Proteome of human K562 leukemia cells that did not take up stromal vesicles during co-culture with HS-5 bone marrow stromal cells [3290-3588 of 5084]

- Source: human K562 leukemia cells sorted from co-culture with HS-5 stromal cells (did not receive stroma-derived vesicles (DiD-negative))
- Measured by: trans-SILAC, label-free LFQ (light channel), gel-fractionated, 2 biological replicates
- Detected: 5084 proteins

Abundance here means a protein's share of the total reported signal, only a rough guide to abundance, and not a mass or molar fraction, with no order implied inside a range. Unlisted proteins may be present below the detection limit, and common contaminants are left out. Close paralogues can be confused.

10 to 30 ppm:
Gene name	Protein id
ADD2	P35612
AK4	P27144
ANKMY2	Q8IV38
ANO6	Q4KMQ2
ARFGAP2	Q8N6H7
ARHGAP18	Q8N392
ATP5F1E/ATP5F1EP2	P56381
ATP6AP2	O75787
AURKA	O14965
CD151	P48509
CDC34	P49427
CHPT1	Q8WUD6
CHTF18	Q8WVB6
CTNNA1	P35221
CWC27	Q6UX04
ELOVL5	Q9NYP7
EXOC8	Q8IYI6
EXOSC6	Q5RKV6
FYTTD1	Q96QD9
GGA2	Q9UJY4
GMPR	P36959
GOLT1B	Q9Y3E0
GTF2E1	P29083
GUK1	Q16774
HECTD3	Q5T447
HELLS	Q9NRZ9
HIBADH	P31937
HIGD2A	Q9BW72
HINT2	Q9BX68
HMG20A	Q9NP66
HMGCL	P35914
ILVBL	A1L0T0
KDM1B	Q8NB78
KDSR	Q06136
LEMD2	Q8NC56
LRIF1	Q5T3J3
MAGEC2	Q9UBF1
MBOAT2	Q6ZWT7
MMAB	Q96EY8
MORC2	Q9Y6X9
MRPL17	Q9NRX2
MT-CO1	P00395
MTHFS	P49914
NCEH1	Q6PIU2
NDUFB1	O75438
NEDD4	P46934
NFKB1	P19838
NIF3L1	Q9GZT8
NIPSNAP1	Q9BPW8
NIT2	Q9NQR4
NLRC3	Q7RTR2
NUB1	Q9Y5A7
PNPLA6	Q8IY17
PTGR3	Q8N4Q0
PYCR3	Q53H96
QTRT2	Q9H974
RBM19	Q9Y4C8
ROCK2	O75116
RUSF1	Q96GQ5
SFXN3	Q9BWM7
SLC43A1	O75387
SMG8	Q8ND04
SPATS2L	Q9NUQ6
SPRYD4	Q8WW59
TBC1D13	Q9NVG8
TJP1	Q07157
TLE3	Q04726
TMEM177	Q53S58
TMEM245	Q9H330
TOPBP1	Q92547
TRAPPC5	Q8IUR0
TRMT61A	Q96FX7
UBQLN2	Q9UHD9
UBQLN4	Q9NRR5
UBXN4	Q92575
USP19	O94966
VKORC1	Q9BQB6
VPS53	Q5VIR6
YIF1B	Q5BJH7

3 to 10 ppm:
Gene	Accession
ABI1	Q8IZP0
ACADS	P16219
ACTBL2	Q562R1
AGFG1	P52594
AKAP1	Q92667
AKAP17A	Q02040
AKT1	P31749
APBA2	Q99767
APOO	Q9BUR5
APOOL	Q6UXV4
ARFGAP1	Q8N6T3
ARFGEF2	Q9Y6D5
ARHGAP17	Q68EM7
ARHGAP35	Q9NRY4
ARHGAP5	Q13017
ARIH1	Q9Y4X5
ARL2	P36404
ASCC2	Q9H1I8
ATP2B3	Q16720
BAZ2A	Q9UIF9
BCL2L1	Q07817
C6orf120	Q7Z4R8
CABIN1	Q9Y6J0
CASP3	P42574
CASP6	P55212
CBFA2T3	O75081
CCDC25	Q86WR0
CD84	Q9UIB8
CDC20	Q12834
CDYL	Q9Y232
CELF2	O95319
CERS5	Q8N5B7
CETN2/CETN1	P41208
CIZ1	Q9ULV3
CLK2	P49760
CNOT7	Q9UIV1
CNTNAP2	Q9UHC6
COG3	Q96JB2
COIL	P38432
COMMD2	Q86X83
COMMD3-BMI1	R4GMX3
COQ9	O75208
COX5B	P10606
CTU1	Q7Z7A3
CYSTM1	Q9H1C7
DAG1	Q14118
DCAF1	Q9Y4B6
DCP1A	Q9NPI6
DMAC2L	Q99766
DNAJC6	O75061
DOCK7	Q96N67
DPP7	Q9UHL4
DPY19L3	Q6ZPD9
DTD1	Q8TEA8
EIF1AX/EIF1AY	P47813
EMC6	Q9BV81
EMC8	O43402
ESRRA	P11474
ETFDH	Q16134
FAHD2A/FAHD2B	Q96GK7
FAM210A	Q96ND0
FAM241A	Q8N8J7
FANCA	O15360
FBXL12	Q9NXK8
FBXL18	Q96ME1
FBXO7	Q9Y3I1
FIBP	O43427
FNDC3A	Q9Y2H6
FOXK1	P85037
FXN	Q16595
FXR2	P51116
GALM	Q96C23
GDPGP1	Q6ZNW5
GGCX	P38435
GINS3	Q9BRX5
GLRX5	Q86SX6
GMFG	O60234
GMIP	Q9P107
GNE	Q9Y223
GOLGB1	Q14789
H1-5	P16401
HAGH	Q16775
HPCAL1/HPCA	P37235
HSPA13	P48723
IFI35	P80217
IKZF1	Q13422
IQSEC1	Q6DN90
IWS1	Q96ST2
KATNB1	Q9BVA0
KLHL18	O94889
KTI12	Q96EK9
LANCL2	Q9NS86
LENG8	Q96PV6
LYZ	P61626
MARCHF5	Q9NX47
MARCKSL1	P49006
MCAT	Q8IVS2
MED20	Q9H944
METTL16	Q86W50
METTL2B/METTL2A	Q6P1Q9
METTL3	Q86U44
MFF	Q9GZY8
MIA2	Q96PC5
MIEF1	Q9NQG6
MLYCD	O95822
MOCS2	O96007
MPHOSPH8	Q99549
MRPL30	Q8TCC3
MRPL57	Q9BQC6
MRPS21	P82921
MTERF3	Q96E29
MTFP1	Q9UDX5
MTMR14	Q8NCE2
MVD	P53602
MYCBP2	O75592
NAA40	Q86UY6
NAPRT	Q6XQN6
NCBP2AS2	Q69YL0
NECTIN2	Q92692
NIT1	Q86X76
NME7	Q9Y5B8
NOP53	Q9NZM5
NRF1	Q16656
NUP35	Q8NFH5
OBSL1	O75147
OS9	Q13438
OTUD6B	Q8N6M0
PALS2	Q9NZW5
PARP2	Q9UGN5
PCF11	O94913
PDHX	O00330
PDXP	Q96GD0
PHF19	Q5T6S3
PIK3R2	O00459
PLCG2	P16885
PLGRKT	Q9HBL7
PLS1	Q14651
PMM2	O15305
POGLUT2	Q6UW63
POLD3	Q15054
POLE3	Q9NRF9
POMP	Q9Y244
POP4	O95707
PPFIA1	Q13136
PRKCD	Q05655
PSMD9	O00233
PTER	Q96BW5
RAB5B	P61020
RAB9A	P51151
RACGAP1	Q9H0H5
RBM5	P52756
RBPJ	Q06330
RBX1	P62877
RFESD	Q8TAC1
RHOT1	Q8IXI2
RIMOC1	A6NDU8
RING1	Q06587
RPRD2	Q5VT52
RPS6KB2	Q9UBS0
RRAS2	P62070
RRBP1	Q9P2E9
S100A6	P06703
SF1	Q15637
SFXN2	Q96NB2
SH3GLB2	Q9NR46
SHCBP1	Q8NEM2
SIPA1	Q96FS4
SIRT2	Q8IXJ6
SLC10A4	Q96EP9
SLC12A4	Q9UP95
SLC12A9	Q9BXP2
SLC25A25	Q6KCM7
SLC25A33	Q9BSK2
SMC6	Q96SB8
SMIM12	Q96EX1
SMYD2	Q9NRG4
SMYD5	Q6GMV2
SNX17	Q15036
SPART	Q8N0X7
SPOUT1	Q5T280
SRGAP2	O75044
STARD3	Q14849
STAU2	Q9NUL3
STK38	Q15208
STK4	Q13043
SUOX	P51687
SYK	P43405
TAF5	Q15542
TAF6	P49848
TANGO6	Q9C0B7
TCF25	Q9BQ70
TIMM29	Q9BSF4
TMED4	Q7Z7H5
TMED5	Q9Y3A6
TMEM256	Q8N2U0
TMEM259	Q4ZIN3
TMEM41B	Q5BJD5
TPCN1	Q9ULQ1
TPM3	P06753
TRAF4	Q9BUZ4
TRAPPC2B/TRAPPC2	P0DI82
TRUB2	O95900
TSC2	P49815
TUT1	Q9H6E5
TWF1	Q12792
TXN2	Q99757
UBE2E1	P51965
UBE2H	P62256
UBE2Q1	Q7Z7E8
UBE3B	Q7Z3V4
UBXN6	Q9BZV1
USP38	Q8NB14
VRK3	Q8IV63
WDR76	Q9H967
XPC	Q01831
XYLB	O75191
YTHDF1	Q9BYJ9
ZDHHC3	Q9NYG2
ZMIZ1	Q9ULJ6
ZNHIT6	Q9NWK9